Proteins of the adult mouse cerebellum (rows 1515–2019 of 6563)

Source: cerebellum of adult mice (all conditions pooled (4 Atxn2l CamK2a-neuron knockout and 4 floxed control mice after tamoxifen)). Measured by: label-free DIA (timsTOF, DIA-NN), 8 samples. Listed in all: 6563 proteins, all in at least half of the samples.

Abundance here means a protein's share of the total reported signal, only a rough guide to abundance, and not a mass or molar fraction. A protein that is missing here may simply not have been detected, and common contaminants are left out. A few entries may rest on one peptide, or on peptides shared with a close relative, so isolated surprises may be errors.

1515. ENDOG: 110 ppm
1516. EDNRB: 110 ppm
1517. SAR1A: 110 ppm
1518. RSU1: 110 ppm
1519. SNCG: 110 ppm
1520. XPO1: 110 ppm
1521. CTNNBL1: 110 ppm
1522. NEDD8: 110 ppm
1523. LAMP1: 110 ppm
1524. CAMK1D: 110 ppm
1525. ESYT1: 110 ppm
1526. GPX4: 110 ppm
1527. COQ7: 110 ppm
1528. THYN1: 110 ppm
1529. LETMD1: 110 ppm
1530. NUDC: 110 ppm
1531. SF3A3: 110 ppm
1532. PACSIN2: 110 ppm
1533. CCAR1: 110 ppm
1534. FLOT1: 110 ppm
1535. TRAP1: 110 ppm
1536. BCAS2: 110 ppm
1537. TM9SF3: 110 ppm
1538. ATAD1: 110 ppm
1539. SLC8A1: 110 ppm
1540. ACAT2: 110 ppm
1541. CUL5: 110 ppm
1542. APBA1: 110 ppm
1543. RCC1: 110 ppm
1544. DGKE: 110 ppm
1545. ELOB: 110 ppm
1546. ABLIM3: 110 ppm
1547. TRNT1: 100 ppm
1548. PFDN5: 100 ppm
1549. DGKG: 100 ppm
1550. PLPBP: 100 ppm
1551. CUL4B: 100 ppm
1552. ATL1: 100 ppm
1553. PRPF31: 100 ppm
1554. RPLP0: 100 ppm
1555. SF3A2: 100 ppm
1556. ITM2B: 100 ppm
1557. GMPR: 100 ppm
1558. NDUFAF2: 100 ppm
1559. CD47: 100 ppm
1560. SHF: 100 ppm
1561. ASAP2: 100 ppm
1562. TMEM30A: 100 ppm
1563. MTHFD1L: 100 ppm
1564. TPM4: 100 ppm
1565. SNX4: 100 ppm
1566. NCK1: 100 ppm
1567. TJP1: 100 ppm
1568. GRPEL1: 100 ppm
1569. PDK2: 100 ppm
1570. ALAD: 100 ppm
1571. EIF4G2: 100 ppm
1572. TWF1: 100 ppm
1573. SMC3: 100 ppm
1574. VTA1: 100 ppm
1575. MRPS34: 100 ppm
1576. PRPS1: 100 ppm
1577. GANAB: 100 ppm
1578. CLIP2: 100 ppm
1579. H2BC26 from Pereskiopsis diguetii: 100 ppm
1580. GTF2I: 100 ppm
1581. ARFIP2: 100 ppm
1582. SH3GLB1: 100 ppm
1583. PSME2: 100 ppm
1584. FRRS1L: 100 ppm
1585. SMAP1: 100 ppm
1586. HNRNPUL2: 100 ppm
1587. CNPY2: 100 ppm
1588. AGAP1: 100 ppm
1589. SCG2: 100 ppm
1590. PREPL: 100 ppm
1591. MANF: 100 ppm
1592. EPRS1: 100 ppm
1593. SH3BGRL3: 99 ppm
1594. LSM12: 99 ppm
1595. DYNC1I2: 99 ppm
1596. PFDN2: 99 ppm
1597. CARMIL2: 99 ppm
1598. MVP: 99 ppm
1599. ACTR3B: 99 ppm
1600. PCIF1: 99 ppm
1601. PPA2: 99 ppm
1602. CTNNA1: 98 ppm
1603. CASQ2: 98 ppm
1604. PSAP: 98 ppm
1605. PPP3CB: 98 ppm
1606. ARHGAP1: 97 ppm
1607. MICU3: 97 ppm
1608. TOMM34: 97 ppm
1609. IQGAP1: 97 ppm
1610. fam177a1 (Family with sequence similarity 177 member A1) from Cyclopterus lumpus: 97 ppm
1611. SART3: 97 ppm
1612. TCERG1: 97 ppm
1613. CLIP1: 97 ppm
1614. APLP2: 97 ppm
1615. PDK3: 97 ppm
1616. FERMT2: 97 ppm
1617. CHP1: 97 ppm
1618. SRSF10: 97 ppm
1619. GCLM: 97 ppm
1620. DNAJC8: 97 ppm
1621. RAB8B: 97 ppm
1622. DEK: 97 ppm
1623. METTL7A: 97 ppm
1624. UBE2R2: 97 ppm
1625. PAF1: 96 ppm
1626. ROGDI: 96 ppm
1627. PDS5B: 96 ppm
1628. DAG1: 96 ppm
1629. SLC1A4: 96 ppm
1630. GPRIN1: 96 ppm
1631. RNF123: 96 ppm
1632. HSPE1: 96 ppm
1633. CMPK2: 96 ppm
1634. ETFDH: 96 ppm
1635. MTFR1L: 96 ppm
1636. ABCF1: 96 ppm
1637. RAPGEF5: 95 ppm
1638. NRG2: 95 ppm
1639. MAP4K4: 95 ppm
1640. CTNNA3: 95 ppm
1641. ADSS1: 95 ppm
1642. CHMP2B: 95 ppm
1643. CSDC2: 95 ppm
1644. PIN1: 95 ppm
1645. ERMN: 95 ppm
1646. VPS26B: 95 ppm
1647. CEP170: 95 ppm
1648. SF3B3: 95 ppm
1649. EIF3E: 94 ppm
1650. RASA3: 94 ppm
1651. TXN: 94 ppm
1652. FRG1: 94 ppm
1653. NCBP1: 94 ppm
1654. PSMD4: 94 ppm
1655. DNAJC11: 94 ppm
1656. COPB1: 94 ppm
1657. ZNF22: 94 ppm
1658. SPTBN4: 93 ppm
1659. UBASH3B: 93 ppm
1660. LANCL1: 93 ppm
1661. CHMP3: 93 ppm
1662. ASPH: 93 ppm
1663. PIP4K2A: 93 ppm
1664. ILF2: 93 ppm
1665. WDR37: 93 ppm
1666. HEPACAM: 93 ppm
1667. SIK3: 92 ppm
1668. YTHDF2: 92 ppm
1669. PRKG1: 92 ppm
1670. DRG2: 92 ppm
1671. AP1G1: 92 ppm
1672. DPYD: 92 ppm
1673. EIF4G1: 92 ppm
1674. NFS1: 92 ppm
1675. GLS2: 92 ppm
1676. DYNC1LI2: 92 ppm
1677. AMT: 92 ppm
1678. EIF3L: 92 ppm
1679. SH3GL1: 91 ppm
1680. SRRM2: 91 ppm
1681. ACADVL: 91 ppm
1682. SURF1: 91 ppm
1683. POLR2E: 91 ppm
1684. AP1S2: 91 ppm
1685. APBA2: 91 ppm
1686. MCCC2: 91 ppm
1687. VPS13C: 91 ppm
1688. RPL29: 91 ppm
1689. CSPG5: 91 ppm
1690. TUBA8: 91 ppm
1691. PCDH1: 90 ppm
1692. SRGAP3: 90 ppm
1693. UBE3A: 90 ppm
1694. POLR2M: 90 ppm
1695. STX4: 90 ppm
1696. NOVA2: 90 ppm
1697. RPS27L: 90 ppm
1698. ITGB1: 90 ppm
1699. ENOPH1: 90 ppm
1700. PNN: 90 ppm
1701. DCAKD: 90 ppm
1702. NCBP2: 90 ppm
1703. ABHD6: 90 ppm
1704. FAF1: 90 ppm
1705. KPNA3: 89 ppm
1706. SRGAP1: 89 ppm
1707. SUPT16H: 89 ppm
1708. COMMD10: 89 ppm
1709. POLR2A: 89 ppm
1710. PRXL2A: 89 ppm
1711. DDX23: 89 ppm
1712. SORBS1: 89 ppm
1713. PGM2L1: 89 ppm
1714. AIP: 89 ppm
1715. GRID2IP: 89 ppm
1716. ACAN: 89 ppm
1717. PHKB: 89 ppm
1718. RGS8: 89 ppm
1719. WNK2: 89 ppm
1720. PLXNB1: 89 ppm
1721. ABCB7: 89 ppm
1722. PLXNB2: 89 ppm
1723. USP15: 89 ppm
1724. ASL: 88 ppm
1725. SF3B6: 88 ppm
1726. PADI2: 88 ppm
1727. PTPRA: 88 ppm
1728. VPS50: 88 ppm
1729. STRN: 88 ppm
1730. L1CAM: 88 ppm
1731. PTPN23: 88 ppm
1732. CORO6: 88 ppm
1733. ANKS1B: 88 ppm
1734. CCDC25: 87 ppm
1735. UNC13A: 87 ppm
1736. ATG3: 87 ppm
1737. SCFD1: 87 ppm
1738. CADPS2: 87 ppm
1739. PARD3: 87 ppm
1740. AS3MT: 87 ppm
1741. FN3K: 87 ppm
1742. MAPK8IP3: 87 ppm
1743. COPA: 87 ppm
1744. SEMA7A: 87 ppm
1745. CPNE2: 87 ppm
1746. LSM3: 87 ppm
1747. PCCB: 87 ppm
1748. CHERP: 86 ppm
1749. CHMP2A: 86 ppm
1750. GATAD2B: 86 ppm
1751. CBX5: 86 ppm
1752. ETHE1: 86 ppm
1753. MPP1: 86 ppm
1754. ITPK1: 86 ppm
1755. VPS26C: 86 ppm
1756. TOP1: 86 ppm
1757. CLNS1A: 86 ppm
1758. OPLAH: 86 ppm
1759. HCN1: 86 ppm
1760. RCC2: 86 ppm
1761. EEF1AKMT1: 86 ppm
1762. CDS1: 86 ppm
1763. SERPINC1: 86 ppm
1764. SYNGAP1: 86 ppm
1765. SPAG9: 85 ppm
1766. TMEM266 (Transmembrane protein 266) from Anas platyrhynchos: 85 ppm
1767. KPNA1: 85 ppm
1768. NANS: 85 ppm
1769. HDAC11: 85 ppm
1770. PCBP3: 85 ppm
1771. XPO7: 85 ppm
1772. BABAM2: 85 ppm
1773. ADSL: 85 ppm
1774. DDX46: 85 ppm
1775. NUDCD2: 85 ppm
1776. GABRG2: 85 ppm
1777. UBE2Q1: 85 ppm
1778. SRGAP2: 84 ppm
1779. Tmem163 (Transmembrane protein 163) from Mesembrinibis cayennensis: 84 ppm
1780. LAMC1: 84 ppm
1781. SEC24C: 84 ppm
1782. WDR48: 84 ppm
1783. LCP1: 84 ppm
1784. PPFIA4: 84 ppm
1785. AMPD2: 84 ppm
1786. BRAF: 84 ppm
1787. MAP7D1: 84 ppm
1788. ARL1: 84 ppm
1789. MFN2: 84 ppm
1790. SEPTIN6: 84 ppm
1791. EXOC2: 84 ppm
1792. ECI2: 83 ppm
1793. NT5C: 83 ppm
1794. DKC1: 83 ppm
1795. ARHGAP35: 83 ppm
1796. CLYBL: 83 ppm
1797. TIAL1: 83 ppm
1798. GGA1: 83 ppm
1799. ARCN1: 83 ppm
1800. GNG7: 83 ppm
1801. ABRAXAS2: 83 ppm
1802. NEDD4: 83 ppm
1803. NUMA1: 83 ppm
1804. GCLC: 83 ppm
1805. RTF1: 83 ppm
1806. TBPL1: 83 ppm
1807. ARHGAP5: 83 ppm
1808. EPS15: 83 ppm
1809. OSGEP: 83 ppm
1810. SERBP1: 83 ppm
1811. GLRX5: 83 ppm
1812. PTRH2: 82 ppm
1813. SCN1A: 82 ppm
1814. SESTD1: 82 ppm
1815. PPP2R2A: 82 ppm
1816. GRIN1: 82 ppm
1817. GIT2: 82 ppm
1818. ACADS: 81 ppm
1819. DCTN6: 81 ppm
1820. KIF3B: 81 ppm
1821. CPNE9: 81 ppm
1822. ARID1B: 81 ppm
1823. LYRM9: 81 ppm
1824. RPRD2: 81 ppm
1825. RDH14: 81 ppm
1826. YARS2: 81 ppm
1827. PGLS: 81 ppm
1828. USP46: 81 ppm
1829. GRHPR: 81 ppm
1830. FAT2: 81 ppm
1831. TJP2: 80 ppm
1832. ERGIC1: 80 ppm
1833. ACACA: 80 ppm
1834. PLCL1: 80 ppm
1835. CPSF6: 80 ppm
1836. MAP2K6: 80 ppm
1837. ARF6: 80 ppm
1838. PAIP1: 80 ppm
1839. SLC6A5: 80 ppm
1840. PRKAR2B: 80 ppm
1841. FBXO22: 80 ppm
1842. PSMD14: 80 ppm
1843. EIF3H: 80 ppm
1844. DPP3: 80 ppm
1845. HNRNPH3: 80 ppm
1846. POLDIP3: 80 ppm
1847. MPRIP: 80 ppm
1848. GRM4: 80 ppm
1849. RYR2: 79 ppm
1850. ANKRD29: 79 ppm
1851. DCTN5: 79 ppm
1852. PPP2R5C: 79 ppm
1853. THOP1: 79 ppm
1854. EPHB2: 79 ppm
1855. ARL6IP1: 79 ppm
1856. KCNMA1: 79 ppm
1857. DCAF8: 79 ppm
1858. RABGAP1: 79 ppm
1859. HDAC1: 79 ppm
1860. PTMS: 79 ppm
1861. GABRA6: 78 ppm
1862. DNAJA4: 78 ppm
1863. SUPT5H: 78 ppm
1864. SLC6A1: 78 ppm
1865. EXOC4: 78 ppm
1866. GRIA3: 78 ppm
1867. SSR1: 78 ppm
1868. CACNA1A: 78 ppm
1869. SYT12: 78 ppm
1870. PYM1: 78 ppm
1871. FAM120A (Family with sequence similarity 120 member A) from Oreochromis niloticus: 78 ppm
1872. SCCPDH: 78 ppm
1873. SERPINB1: 78 ppm
1874. CLVS1: 78 ppm
1875. PRKAR1B: 77 ppm
1876. PKNOX2: 77 ppm
1877. SNX27: 77 ppm
1878. PIK3R4: 77 ppm
1879. SSBP1: 77 ppm
1880. CYB5R1: 77 ppm
1881. SULT4A1: 77 ppm
1882. VAC14: 77 ppm
1883. SEC14L2: 77 ppm
1884. NHERF2: 77 ppm
1885. BUD31: 77 ppm
1886. SHOC2: 77 ppm
1887. VAMP7: 77 ppm
1888. WDR47: 77 ppm
1889. ARHGAP26: 77 ppm
1890. NMT1: 77 ppm
1891. G3BP1: 76 ppm
1892. DNER: 76 ppm
1893. KCND2: 76 ppm
1894. PRPF4: 76 ppm
1895. STK24: 76 ppm
1896. WASL: 76 ppm
1897. KMT2D: 76 ppm
1898. RO60: 76 ppm
1899. CALD1: 76 ppm
1900. SF3A1: 76 ppm
1901. TRPM3: 76 ppm
1902. RBM3: 76 ppm
1903. SH3BGRL2: 76 ppm
1904. PEX5L: 75 ppm
1905. UBAP2L: 75 ppm
1906. RAB3D: 75 ppm
1907. ITPKA: 75 ppm
1908. FMNL2: 75 ppm
1909. CTTNBP2: 75 ppm
1910. AGTPBP1: 75 ppm
1911. RABGEF1: 75 ppm
1912. RAB3GAP1: 75 ppm
1913. HPCA: 75 ppm
1914. APPL2: 75 ppm
1915. ACAD9: 75 ppm
1916. FLNB: 75 ppm
1917. CLSTN1: 75 ppm
1918. DLGAP4: 74 ppm
1919. WASF3: 74 ppm
1920. NRBP1: 74 ppm
1921. EFTUD2: 74 ppm
1922. SEC62: 74 ppm
1923. ZNRD2: 74 ppm
1924. CCDC6: 74 ppm
1925. PLCXD3: 74 ppm
1926. SLK: 74 ppm
1927. CLDN11: 74 ppm
1928. RPL13A: 74 ppm
1929. EIPR1: 74 ppm
1930. SMU1: 74 ppm
1931. UBL5: 74 ppm
1932. ADAM11: 74 ppm
1933. WDR82: 74 ppm
1934. TIMM22: 74 ppm
1935. IMPDH2: 74 ppm
1936. TMED9: 73 ppm
1937. STT3B: 73 ppm
1938. PDE1B: 73 ppm
1939. MMGT1: 73 ppm
1940. DOCK9: 73 ppm
1941. ATPAF1: 73 ppm
1942. MFF: 73 ppm
1943. NPLOC4: 73 ppm
1944. RALY: 73 ppm
1945. CSNK2A2: 73 ppm
1946. DNAJC13: 73 ppm
1947. KTN1: 73 ppm
1948. DDX42: 73 ppm
1949. GNL1: 73 ppm
1950. ITSN1: 73 ppm
1951. TRIM32: 73 ppm
1952. FEN1: 72 ppm
1953. RAB8A: 72 ppm
1954. HOMER1: 72 ppm
1955. TIAM1: 72 ppm
1956. WDR44: 72 ppm
1957. DYNC1I1: 72 ppm
1958. AKT2: 72 ppm
1959. SMARCE1: 72 ppm
1960. C18orf25: 72 ppm
1961. ATCAY: 71 ppm
1962. SEC61G: 71 ppm
1963. AK2: 71 ppm
1964. HUWE1: 71 ppm
1965. VPS26A: 71 ppm
1966. RAP1GAP2: 71 ppm
1967. ABCD3: 71 ppm
1968. SHANK3: 71 ppm
1969. PACSIN3: 71 ppm
1970. PGRMC2: 71 ppm
1971. IPO7: 71 ppm
1972. COMT: 71 ppm
1973. ZC3H4: 71 ppm
1974. TMEM43: 71 ppm
1975. FGB: 71 ppm
1976. RABL6: 70 ppm
1977. DNAJB4: 70 ppm
1978. GRK2: 70 ppm
1979. MIA2: 70 ppm
1980. NT5C1A: 70 ppm
1981. ZNF512: 70 ppm
1982. NLN: 70 ppm
1983. UTP23: 70 ppm
1984. KCNAB1: 70 ppm
1985. CNKSR2: 70 ppm
1986. TSPAN14: 70 ppm
1987. EHD4: 70 ppm
1988. SYVN1: 70 ppm
1989. ELMOD1: 70 ppm
1990. IARS2: 70 ppm
1991. PATJ: 69 ppm
1992. ME3: 69 ppm
1993. CDC42SE2: 69 ppm
1994. ACSF2: 69 ppm
1995. Fam114a2 (F1142 protein) from Rhegmatorhina hoffmannsi: 69 ppm
1996. TRPS1: 69 ppm
1997. YLPM1: 69 ppm
1998. PRKCA: 69 ppm
1999. TBC1D10B: 69 ppm
2000. SAG: 69 ppm
2001. GABBR1: 69 ppm
2002. DDOST: 69 ppm
2003. TWF2: 69 ppm
2004. PRKRA: 69 ppm
2005. TAGLN2: 69 ppm
2006. GAK: 69 ppm
2007. VPS36: 69 ppm
2008. NDUFA9: 69 ppm
2009. ENAH: 69 ppm
2010. PPM1G: 69 ppm
2011. RAB12: 69 ppm
2012. DNAJB2: 68 ppm
2013. TIMM50: 68 ppm
2014. RAB24: 68 ppm
2015. PITRM1: 68 ppm
2016. TMCO1: 68 ppm
2017. CAPNS1: 68 ppm
2018. OSTF1: 68 ppm
2019. AMPD3: 68 ppm